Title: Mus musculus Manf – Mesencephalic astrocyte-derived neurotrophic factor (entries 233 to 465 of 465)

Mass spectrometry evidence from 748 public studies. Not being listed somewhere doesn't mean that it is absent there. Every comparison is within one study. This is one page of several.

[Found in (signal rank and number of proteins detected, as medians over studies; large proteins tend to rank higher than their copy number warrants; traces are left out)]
  mesangial cells — #1300 of 3500 (1 study)
  RIL-175 cells — #980 of 1900 (1 study)
  muscle stem cells — #1700 of 5900 (2 studies, 1500 to 1900)
  heart left ventricle — #1500 of 4200 (3 studies, 880 to 2600)
  lymph node fibroblastic reticular cells — #1200 of 2800 (1 study)
  B16-F10 cells — #1900 of 7400 (1 study)
  mixed forebrain culture — #1300 of 3300 (1 study)
  kidney — #1600 of 5100 (23 studies, middle half 1200 to 2100)
  spinal cord stem cell cultures — #1600 of 4900 (1 study)
  podocytes — #1700 of 5500 (2 studies, 1300 to 2100)
  pancreatic cancer organoids — #1700 of 5100 (1 study)
  trachea — #830 of 1300 (1 study)
  cochlea — #840 of 1300 (1 study)
  forepaw — #1400 of 3500 (1 study)
  kidney abscess (Mus musculus with Staphylococcus aureus) — #1100 of 2100 (1 study)
  dorsal root ganglion — #2100 of 7900 (3 studies, 1600 to 2600)
  MEF cells — #1700 of 5100 (1 study)
  brainstem — #1700 of 5000 (2 studies, 1300 to 2100)
  late 2-cell embryo — #1700 of 5200 (2 studies, 1600 to 1800)
  ML-1 cells — #2000 of 7000 (1 study)
  brown adipose tissue — #1700 of 5000 (8 studies, middle half 1400 to 1900)
  glomerular endothelial cells — #1500 of 4000 (1 study)
  heart — #1500 of 3900 (29 studies, middle half 1200 to 2000)
  lineage-negative bone marrow cells — #1600 of 4000 (1 study)
  prefrontal cortex — #1900 of 6200 (3 studies, 1400 to 2900)
  soleus muscle — #1600 of 4200 (5 studies, 880 to 2800)
  cortical projection neurons — #940 of 1400 (1 study)
  subcutaneous white adipose tissue — #1900 of 6100 (3 studies, 1300 to 2600)
  hippocampal neurons — #2100 of 7300 (2 studies, 1300 to 3000)
  corpus callosum — #1800 of 5100 (2 studies, 330 to 3200)
  gonadal adipose tissue — #2000 of 6400 (1 study)
  hypothalamus — #2000 of 6000 (7 studies, 650 to 3600)
  glomeruli — #2500 of 9700 (1 study)
  embryo — #1900 of 5400 (2 studies, 1000 to 2700)
  left ventricle — #1800 of 4900 (4 studies, 940 to 2800)
  fetal liver HSPCs — #1600 of 3800 (1 study)
  8-cell embryo — #1300 of 2400 (3 studies, 820 to 2500)
  brain — #2000 of 5800 (33 studies, middle half 1700 to 2500)
  olfactory bulb — #1800 of 4800 (2 studies)
  cerebral cortex — #2100 of 6500 (10 studies, middle half 1900 to 2500)
  skeletal muscle — #1600 of 3600 (11 studies, middle half 1300 to 1800)
  MII oocytes — #1900 of 5200 (3 studies, 890 to 2300)
  synovial fluid — #1200 of 2000 (1 study)
  liver endothelial cells — #1800 of 4100 (1 study)
  naive CD4+ T cells — #1500 of 3100 (1 study)
  astrocytes — #2300 of 6800 (2 studies, 1300 to 3300)
  cortical astrocytes — #1700 of 3900 (2 studies, 560 to 2900)
  late 1-cell embryo — #2000 of 5200 (2 studies, 2000 to 2100)
  peripheral nerve — #1500 of 2900 (1 study)
  pre-B cells — #1600 of 3100 (1 study)
  bone marrow inflammatory monocytes — #2400 of 6700 (1 study)
  muscle — #1700 of 3500 (2 studies, 1500 to 2000)
  striatum — #2300 of 6100 (6 studies, 1700 to 2600)
  embryo head — #2500 of 7400 (1 study)
  cerebellum — #2300 of 5700 (8 studies, middle half 1500 to 2800)
  germinal vesicle oocytes — #1800 of 3800 (2 studies, 610 to 3000)
  dentate gyrus granule cell layer — #1800 of 3700 (1 study)
  circle of Willis — #1900 of 4000 (1 study)
  tibialis anterior muscle — #1600 of 2800 (1 study)
  sciatic nerve — #2500 of 6400 (5 studies, 1300 to 3500)
  muscle-tendon junction — #1800 of 3400 (1 study)
  calvaria — #2100 of 4600 (1 study)
  cortex — #2100 of 4200 (3 studies, 1000 to 2200)
  hippocampus — #2200 of 4900 (26 studies, middle half 1700 to 2900)
  gastric epithelial cells — #2200 of 4400 (1 study)
  cardiomyocytes — #2500 of 5800 (2 studies, 2200 to 2900)
  Th17 cells — #2300 of 4600 (2 studies, 980 to 3600)
  hippocampal CA pyramidal cell layer — #2100 of 3800 (1 study)
  naive CD8+ T cells — #2300 of 4700 (2 studies, 2200 to 2400)
  neural retina — #2700 of 6200 (2 studies, 1500 to 3900)
  pancreatic ductal adenocarcinoma xenograft (Homo sapiens with Mus musculus) — #1800 of 2800 (1 study)
  Pfa1 cells — #2200 of 4100 (1 study)
  spinal cord — #2100 of 3500 (3 studies, 1300 to 3200)
  NSC-34 cells — #2900 of 6300 (1 study)
  adipose tissue — #3000 of 6500 (1 study)
  nucleus accumbens — #2800 of 5400 (1 study)
  thalamus — #3600 of 8800 (1 study)
  MH22a cells — #3400 of 6300 (1 study)
  paw skin — #3800 of 6900 (2 studies, 3400 to 4100)
  mammary xenograft tumor (Homo sapiens with Mus musculus) — #4300 of 8100 (1 study)
  hematopoietic stem cells — #3400 of 5100 (2 studies, 790 to 6000)
  primary neurons — #5700 of 9200 (1 study)

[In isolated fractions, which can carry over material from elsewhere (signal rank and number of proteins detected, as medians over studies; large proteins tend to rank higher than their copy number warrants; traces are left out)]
  RAW264.7 cells, extracellular vesicles — #60 of 930 (1 study)
  primary hepatocytes, culture medium — #190 of 2900 (1 study)
  GT1-7 cells, mitochondria — #260 of 3400 (1 study)
  brain, RNA-bound proteins (XRNAX) — #120 of 670 (1 study)
  lung, extracellular vesicles — #260 of 2600 (1 study)
  MIN6 cells, culture medium — #170 of 1100 (1 study)
  placenta, extracellular vesicles — #190 of 1200 (1 study)
  liver, nuclear extract — #440 of 6500 (1 study)
  primary myoblasts, cytoplasm — #340 of 3800 (1 study)
  bone marrow neutrophils, neutrophil extracellular traps (Mus musculus with SFTS virus) — #390 of 4200 (1 study)
  cancer-associated fibroblasts, culture medium — #400 of 3400 (1 study)
  embryonic stem cells, nucleus — #500 of 5400 (2 studies, 440 to 560)
  embryonic stem cells, nuclear extract — #390 of 3200 (2 studies, 310 to 460)
  J774 macrophages, light membranes — #380 of 3100 (1 study)
  splenic dendritic cells, intracellular compartment — #280 of 1500 (1 study)
  GT1-7 cells, light organelle pellet — #430 of 3500 (1 study)
  gonadal white adipocytes, culture medium — #670 of 6900 (1 study)
  embryonic fibroblasts, chromatin gradient fraction 4 — #360 of 1900 (1 study)
  brain endothelial cells, culture medium — #370 of 2000 (1 study)
  liver, mitochondria — #420 of 2300 (4 studies, 310 to 530)
  kidney, nuclear extract — #780 of 7200 (1 study)
  cortical neuron soma, soma — #700 of 5800 (1 study)
  testis, 80S ribosomes — #340 of 1400 (1 study)
  bone marrow, membranes — #860 of 8500 (1 study)
  frontal cortex, synaptosomes — #540 of 3000 (1 study)
  lung, nuclear extract — #850 of 7400 (1 study)
  primary hepatocytes, insoluble fraction — #530 of 2200 (1 study)
  blood plasma, extracellular vesicles — #450 of 1500 (1 study)
  MH-S cells, extracellular vesicles — #750 of 4300 (1 study)
  brain, extracellular vesicles — #710 of 3700 (1 study)
  liver, cytoplasm — #960 of 6600 (1 study)
  9091 pancreatic cancer cells, culture medium — #660 of 2700 (1 study)
  liver, membranes — #760 of 3500 (1 study)
  cortical cultures, culture medium (Mus musculus with Human alphaherpesvirus 1) — #700 of 2600 (1 study)
  brown adipocytes, mitochondria — #800 of 3200 (1 study)
  bone marrow neutrophils, neutrophil extracellular traps — #970 of 4600 (1 study)
  C2C12 cells, cytoplasm — #1200 of 6900 (1 study)
  pancreas, soluble fraction — #910 of 4000 (1 study)
  cortical cultures, culture medium — #730 of 2500 (1 study)
  brain microvessels, microvascular fragments — #1400 of 9100 (1 study)
  astrocytes, culture medium — #920 of 3400 (1 study)
  embryonic fibroblasts, membranes — #960 of 3700 (1 study)
  brain and spinal cord, myelin — #1100 of 4400 (1 study)
  cortical neuron neurites, neurites — #1300 of 4500 (1 study)
  small intestinal epithelial cells, cytosol — #1500 of 4900 (1 study)
  small intestinal epithelial cells, membranes — #1700 of 6400 (1 study)
  hippocampus, synaptosomes — #2000 of 8100 (1 study)
  cerebral cortex, synaptosomes — #2300 of 8100 (1 study)

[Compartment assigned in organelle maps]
  endoplasmic reticulum and golgi apparatus — E14TG2a cells
  endoplasmic reticulum — cortical neurons

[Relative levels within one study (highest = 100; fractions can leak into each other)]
  liver 100, brain 58, kidney 33
  lung 100, kidney 96, spleen 62, thymus 48
  late 2-cell embryo 100, MII oocytes 96, 4-cell embryo 95, late 1-cell embryo 79, down to morula 47
  tendon 100, muscle-tendon junction 21, skeletal muscle 18
  liver 100, kidney 39, brain 32
  liver 100, bone marrow 62, stomach 60, spleen 58, down to brain 21
  dorsal spinal cord 100, dorsal root ganglion 93, sciatic nerve 54, paw skin 40
  fractions of 4T1 cells: motile vesicles 100, blebbisomes 13, 2800 g pellet 4, large extracellular vesicles 2, down to small extracellular vesicles 1

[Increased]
  low-quality vs standard-quality feeder layer, medium at 6 h, in conditioned medium of lethally irradiated mouse 3T3-J2 fibroblast feeder cells: 3.7× (n=3)
  low-quality vs standard-quality feeder layer, medium at 16 h, in conditioned medium of lethally irradiated mouse 3T3-J2 fibroblast feeder cells: 2.5× (n=3)
  obese vs lean mice, ultracentrifugation-isolated AdEVs, in adipocyte-derived extracellular vesicles from epididymal white adipose tissue of male C57BL/6J mice, isolated by ultracentrifugation: 2× (n=4)
  obese vs lean mice, SEC-isolated AdEVs, in adipocyte-derived extracellular vesicles from epididymal white adipose tissue of male C57BL/6J mice, isolated by size-exclusion chromatography: 2.3× (n=4)
  high-fat diet vs normal chow diet, in aorta arch of adult male Ldlr-/- mice: 1.5× (n=5)
  LPS + IL-4 stimulation vs naive, in primary B cells from mouse lymph nodes, activated in culture: 3.2× (n=3)
  activated vs naive, in primary B cells from mouse lymph nodes: 1.9× (n=3)
  LPS and IL-4 (24 h) vs naive, in CD19+ B cells sorted from lymph nodes of adult C57BL/6 mice: 2× (n=3)
  TLR9 ligand added vs none, in wild-type B cells stimulated with anti-IgM and anti-CD40, in splenic CD23+ B cells from mice, purified and stimulated in vitro: 1.6× (n=4)
  TLR9 ligand added vs none, in Rock1 knockout B cells stimulated with anti-IgM and anti-CD40, in splenic CD23+ B cells from mice, purified and stimulated in vitro: 1.7× (n=4)
  anti-CD40 + IL-4 (40 h) vs naive, in B cells purified from lymph nodes of adult C57BL/6 mice: 1.7× (n=3)
  anti-IgM + anti-CD40 + IL-4 (40 h) vs naive, in B cells purified from lymph nodes of adult C57BL/6 mice: 1.7× (n=3)
  anti-IgM + IL-4 (40 h) vs naive, in B cells purified from lymph nodes of adult C57BL/6 mice: 1.6× (n=3)
  Candida albicans infection (5 days) vs PBS injection, in flow-sorted bone marrow neutrophils of adult mice: 4.3× (n=3)
  cold (6 °C) for 3 days vs thermoneutrality (30 °C), in crude mitochondrial fraction from brown adipose tissue of adult mice: quantified only in cold 3 d (n=3)
  Emc3 knockout vs floxed control, in brown adipose tissue of mice: 1.9× (n=3)
  insulin (10 nM, 6 h) vs untreated, in conditioned serum-free medium of differentiated C2C12 myotubes: 1.9× (n=5)
  CD3/CD28 activation for 24 h vs non-stimulated, empty vector, in primary CD4+ T cells from mice transduced with an empty vector: 1.8× (n=4)
  CD3/CD28 activation for 48 h vs non-stimulated, empty vector, in primary CD4+ T cells from mice transduced with an empty vector: 2.3× (n=4)
  CD3/CD28 stimulation for 48 h vs not stimulated, Foxk1 knockout, in CD8+ T cells from wild-type mice: 2.3× (n=4)
  Cstb knockout vs wild type, in cerebellar synaptosomes of postnatal day 14 mice: 5.5× (n=5)
  wild-type C. rodentium-attached cells (6 dpi) vs uninfected, in EpCAM+ colonic epithelial cells sorted from distal colon of C57BL/6 mice: 1.5× (n=3)
  CRM12 C. rodentium-attached cells (6 dpi) vs uninfected, in EpCAM+ colonic epithelial cells sorted from distal colon of C57BL/6 mice: 1.4× (n=3)
  CYLD-deficient vs wild-type, day 3 of reprogramming, in mouse embryonic fibroblasts and early iPSC colonies during reprogramming with Yamanaka factors: 1.9× (n=3)
  48 h of epiblast-like cell induction vs untreated, in mouse embryonic stem cells (E14TG2a) differentiated towards epiblast-like cells: 1.6× (n=4)
  epiblast-like cells (48 h differentiation) vs naive embryonic stem cells, both wild type, in epiblast-like cells differentiated for 48 h from mouse J1 embryonic stem cells vs naive mouse J1 embryonic stem cells cultured in 2i/LIF: 1.5× (n=3)
  wild-type Citrobacter rodentium infection vs uninfected, in intestinal epithelial cells isolated from the colon of mice: 1.7× (n=2)
  Slc33a1 knockout with empty vector vs Slc33a1 cDNA add-back, in Slc33a1 knockout KPK mouse lung cancer cells: 2× (n=3)
  AML1-ETO-driven vs MLL-AF9-driven leukemia, in leukemia stem cell-enriched GFP+Kit+ bone marrow cells from mice transplanted with LSK cells transduced with an oncogene: 1.8× (n=4)
  DEN-induced tumor vs saline-treated liver, in mitochondria isolated from liver of adult C3H/HeJ mice: 2.9× (n=8)
  DEN-induced tumor vs nontumor tissue of DEN-treated mice, in mitochondria isolated from liver of adult C3H/HeJ mice: 2.9× (n=9)
  Apc/Smad4 intestinal cancer cachexia vs wild-type littermates, females, in liver of C57BL/6N-background mice: 1.5× (n=2)
  Apc/Smad4 intestinal cancer cachexia vs wild-type littermates, males, in liver of C57BL/6N-background mice: 1.5× (n=2)
  SEKI melanoma xenograft cachexia vs tumour-free controls, females, in liver of BALB/c nude mice: 1.4× (n=2)
  NRF1 knockout vs control, in liver of adult C57BL/6 mice: 2.1× (n=12)
  hepatocyte Tsc1 knockout with RagA GTP vs wild type, in livers of adult female mice after 24 h fasting: 1.3× (n=4)
  IL-4 and IL-33 vs untreated, in cultured primary mouse mast cells: 1.9× (n=4)
  IgE, IL-4 and IL-33 vs untreated, in cultured primary mouse mast cells: 1.6× (n=4)
  day 21 vs day 7 of osteogenic differentiation, in matrix vesicles isolated from extracellular matrix of MC3T3-E1 mouse osteoblast cultures: 3.1× (n=3)
  4F mini-oocytes (day 21) vs in vivo fully grown oocytes, in oocyte-like cells (mini-oocytes) induced in culture from mouse embryonic stem cells vs fully grown oocytes collected from ovaries of mice: 2× (n=3)
  8F mini-oocytes (day 21) vs in vivo fully grown oocytes, in oocyte-like cells (mini-oocytes) induced in culture from mouse embryonic stem cells vs fully grown oocytes collected from ovaries of mice: 1.8× (n=3)
  valinomycin vs vehicle, in mouse NIH-3T3 fibroblasts: 1.7× (n=3)
  postnatal day 5 vs day 2, in oocytes isolated from mouse ovaries: 3.2× (n=6)
  beta-cell Atg7 knockout vs littermate control, in islets of Langerhans from young adult mice: 2.2× (n=3)
  Pkp2 conditional knockout vs control, in right ventricle of mice: 1.5× (n=5)
  zygotene vs leptotene spermatocytes, in sorted male germ cells from mouse testis: 3.4× (n=3)
  activated (CD11a-positive) vs control (CD11a-negative) CD4+ T cells, in wild-type mice, in flow-sorted splenic CD4+ T cells from Plasmodium chabaudi-infected mice at day 6 of infection: 1.9× (n=3)
  activated (CD11a-positive) vs control (CD11a-negative) CD4+ T cells, in P2rx7 knockout mice, in flow-sorted splenic CD4+ T cells from Plasmodium chabaudi-infected mice at day 6 of infection: 1.6× (n=3)
  smooth muscle-specific LRP1 knockout vs wild type, in superior mesenteric artery of 14-week-old mice: 2.1× (n=4)
  female vs male, in aged mice, in tear fluid of C57BL/6 mice: 2.5× (n=9)

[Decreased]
  8-cell embryo vs 4-cell embryo, in mouse oocytes and preimplantation embryos: 1.5× (n=3)
  trametinib plus nintedanib (3 days) vs untreated, in secreted proteins in concentrated culture supernatant of mouse 9091 pancreatic cancer cells: 1.6× (n=3)
  MYCi361 vs untreated, both activated, in primary B cells from mouse lymph nodes: 2× (n=3)
  blastocyst vs full-grown oocyte, in blastocysts from C57BL/6J female x PWK/PhJ male mice, cultured in vitro from 8-cell embryos vs full-grown oocytes of C57BL/6J female mice: 2.2× (n=2)
  germ-free vs conventional microbiota, in cecum of adult female C57BL/6J mice: 2.2× (n=7)
  insulin glargine vs vehicle, in Atm knockout, in cerebellum of adult mice: 1.6× (n=3)
  day 3 vs day 0 of reprogramming, wild-type, in mouse embryonic fibroblasts and early iPSC colonies during reprogramming with Yamanaka factors: 2× (n=3)
  day 3 vs day 0 of reprogramming, CYLD-deficient, in mouse embryonic fibroblasts and early iPSC colonies during reprogramming with Yamanaka factors: 1.7× (n=3)
  day 4 neutrophils vs day 0 progenitors, control cells, in neutrophils differentiated from mouse Hoxb8 cells for 4 days vs mouse Hoxb8 cell-derived progenitors, before differentiation: 1.8× (n=3)
  LPS (6 h) vs untreated, in immortalized mouse macrophages (wild type): 1.6× (n=3)
  postnatal day 1 vs embryonic day 15.5, wild type, in whole lenses of postnatal day 1 C57BL/6J mice vs whole lenses of embryonic day 15.5 C57BL/6J mice: 1.4× (n=3)
  postnatal day 30 vs postnatal day 1, wild type, in whole lenses of postnatal day 30 C57BL/6J mice vs whole lenses of postnatal day 1 C57BL/6J mice: 1.8× (n=3)
  IMT vs vehicle, both on a chow diet, in ultrapure mitochondria isolated from liver of adult male C57BL/6N mice on a chow diet: 1.6× (n=3)
  IMT vs vehicle, both on a high-fat diet, in ultrapure mitochondria isolated from liver of adult male C57BL/6N mice on a high-fat diet: 1.5× (n=3)
  high-fat diet vs regular chow diet, 3 months, in liver of Ldlr-deficient mice: 3.6× (n=6)
  liver-specific Lonp1 knockout vs wild type, in liver of mice: 2.1× (n=3)
  long-acting glucagon analogue vs vehicle, wild type on high-fat diet, in liver of mice: 1.7× (n=4)
  450 mOsm/l medium vs 350 mOsm/l control, both at 37 °C, in quiescent primary lung fibroblasts from mice, grown to confluence in culture: 1.7× (n=2)
  32 °C vs 37 °C, both in 350 mOsm/l medium, in quiescent primary lung fibroblasts from mice, grown to confluence in culture: 2.3× (n=2)
  24 h 2D culture of primary hepatocytes vs whole liver, in primary hepatocytes isolated from liver of adult male C57BL/6NTac mice and 2D-cultured vs liver of adult male C57BL/6NTac mice: 1.8× (n=8)
  old vs young, in back skin of mice: 1.5× (n=4)
  corneal abrasion (18 h) vs basal, in Pax6+/+ mice, in tears of adult female mice: 1.6× (n=5)
  Mov10l1 conditional knockout vs littermate control, in testes of adult mice: 1.6× (n=5)

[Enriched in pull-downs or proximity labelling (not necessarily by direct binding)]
  biotin added vs no biotin, after yeast cell uptake, in streptavidin pull-downs from mouse MuTuDC dendritic cells expressing TurboID-IRAP: quantified only in with biotin (n=4)

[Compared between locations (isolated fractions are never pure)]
  MoVes vs small EVs, in extracellular vesicles from mouse 4T1 breast cancer cells: 420× higher (n=3)
  MoVes vs large EVs, in extracellular vesicles from mouse 4T1 breast cancer cells: 45× higher (n=3)
  isolated brain endothelial cells vs full brain tissue, in Mus musculus: 2.7× higher (n=4)
  cerebellum vs hippocampus, males, in Mus musculus synaptic membranes: 3.7× higher (n=4)
  distal vs proximal colon epithelium, in Mus musculus: 1.7× lower (n=4)
  kidney vs liver, ZT4, in Mus musculus nuclear extract: 1.9× lower (n=3)
  kidney vs liver, ZT7, in Mus musculus nuclear extract: 1.9× lower (n=3)
  kidney vs liver, ZT10, in Mus musculus nuclear extract: 2.7× lower (n=3)
  liver vs brain, in Mus musculus: 1.7× higher (n=2)
  liver vs brain, in Mus musculus: 3.1× higher (n=2)
  nucleus vs cytosol, in mouse neural stem cells: 1.9× higher (n=4)
  pDC vs cDC1, in Mus musculus: 1.5× higher (n=4)
  pDC vs cDC2, in Mus musculus: 2.3× higher (n=4)
  TIS vs parental cell lysate, in Mus musculus T-cell blasts: 2.6× lower (n=3)
  exosomes vs parental cell lysate, in Mus musculus T-cell blasts: 32× lower (n=3)
  TIS vs parental cell lysate, in Mus musculus T-cell blasts: 14× lower (n=3)
  exosomes vs parental cell lysate, in Mus musculus T-cell blasts: 3.7× lower (n=3)
  tendon vs central muscle, in soleus muscle of mice, dissected into parts: 5.4× higher (n=4)
  tendon vs muscle-tendon junction, in soleus muscle of mice, dissected into parts: 4.1× higher (n=4)